== COPZ1 Coatomer subunit zeta, Gallus gallus [A0A1D5PK62] ==

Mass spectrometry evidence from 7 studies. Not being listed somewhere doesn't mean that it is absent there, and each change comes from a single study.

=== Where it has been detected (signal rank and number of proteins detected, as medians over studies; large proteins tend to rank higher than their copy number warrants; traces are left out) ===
  midbrain  no. 680 of 5800 (1 study)
  brain  no. 800 of 6300 (1 study)
  embryonic fibroblasts  no. 560 of 2300 (1 study)
  liver  no. 860 of 5300 (1 study)
  chondrogenic micromass culture  no. 1200 of 5900 (1 study)
  DT40 cells  no. 1800 of 4100 (1 study)
  bursa of Fabricius (Gallus gallus with Reticuloendotheliosis virus)  no. 3200 of 5600 (1 study)